Mus musculus Flywch1 – FLYWCH-type zinc finger-containing protein 1

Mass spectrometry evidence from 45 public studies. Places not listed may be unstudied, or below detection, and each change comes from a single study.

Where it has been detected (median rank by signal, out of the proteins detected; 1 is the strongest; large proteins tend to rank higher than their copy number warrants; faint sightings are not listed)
* round spermatids | rank 2200 of 6100 (2 studies, 1600 to 2800)
* cerebellum | rank 2800 of 6300 (6 studies, 710 to 3000)
* NIH-3T3 cells | rank 2800 of 5700 (1 study)
* naive CD4+ T cells | rank 2800 of 4500 (1 study)
* retina | rank 3200 of 6100 (2 studies, 1200 to 5200)
* striatum | rank 3900 of 7700 (2 studies, 3700 to 4200)
* cerebral cortex | rank 3800 of 7200 (3 studies, 2900 to 4900)
* brain | rank 4200 of 8300 (5 studies, 3600 to 5100)
* Th17 cells | rank 3600 of 6000 (1 study)
* thalamus | rank 4300 of 8800 (1 study)
* B cells | rank 4000 of 7100 (2 studies, 3400 to 4600)
* Th2 cells | rank 4200 of 7100 (1 study)
* testis | rank 4200 of 7200 (2 studies, 3900 to 4500)
* hippocampus | rank 4400 of 7300 (4 studies, 4100 to 4900)
* T cells | rank 4400 of 6500 (2 studies, 4200 to 4500)
* embryonic fibroblasts | rank 4800 of 7700 (1 study)
* CD8+ T cells | rank 4700 of 7400 (2 studies, 4700 to 4800)
* hepatoma cells | rank 5400 of 8600 (1 study)
* forebrain | rank 5000 of 7600 (1 study)
* cortical neurons | rank 5700 of 8600 (1 study)
* glomeruli | rank 6200 of 9700 (1 study)

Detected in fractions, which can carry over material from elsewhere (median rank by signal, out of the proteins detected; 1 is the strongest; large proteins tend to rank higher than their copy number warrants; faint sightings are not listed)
* brain, nucleus | rank 520 of 3100 (1 study)
* retina, membranes | rank 940 of 4200 (1 study)

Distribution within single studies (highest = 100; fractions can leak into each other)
* cerebellum 100, cerebral cortex 36, hippocampus 33
* cerebellum 100, tectum 48, septum 44, striatum 33, down to olfactory bulb 23

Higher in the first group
* primary B cells from mouse lymph nodes, activated in culture; rapamycin vs no rapamycin, both with anti-IgM + anti-CD40 + IL-4: 3.2-fold (n=3)
* primary B cells from mouse lymph nodes; MYCi361 vs untreated, both activated: 1.5-fold (n=3)
* brain of C57BL/6J mice; 4 weeks vs 1 week of age: 1.8-fold (n=9)
* mouse Hepa1-6 hepatoma cells; 6-AN/Cys@ZIF-8 (24 h) vs untreated: 2-fold (n=4)
* RAW264.7-Dox-Cas9 mouse macrophage cells with Cas9 induced by doxycycline; Psmb7 knockout vs ROSA control knockout, untreated: 5.5-fold (n=3)
* sorted male germ cells from mouse testis; early pachytene vs zygotene spermatocytes: 2.2-fold (n=3)
* murine T cells; hypoxia vs normoxia, wild type: 1.8-fold (n=4)

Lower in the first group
* primary B cells from mouse lymph nodes; activated vs naive: 2.8-fold (n=3)
* CD19+ B cells sorted from lymph nodes of adult C57BL/6 mice; LPS and IL-4 (24 h) vs naive: 2.5-fold (n=3)
* B cells purified from lymph nodes of adult C57BL/6 mice; anti-IgM (40 h) vs naive: 8.7-fold (n=3)
* B cells purified from lymph nodes of adult C57BL/6 mice; anti-IgM + anti-CD40 (40 h) vs naive: 9.9-fold (n=3)
* B cells purified from lymph nodes of adult C57BL/6 mice; anti-IgM + IL-4 (40 h) vs naive: 5.2-fold (n=3)
* CD8+ T cells from wild-type mice; CD3/CD28 stimulation for 48 h vs not stimulated, Foxk1 knockout: 2.2-fold (n=4)
* outer nuclear layer of retinas from 2.5-month-old mice; rod-specific Vhl knockout vs control: 2.5-fold (n=6)

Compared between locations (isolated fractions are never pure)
* Mus musculus; cerebellum vs frontal cortex: 3.9-fold higher (n=8)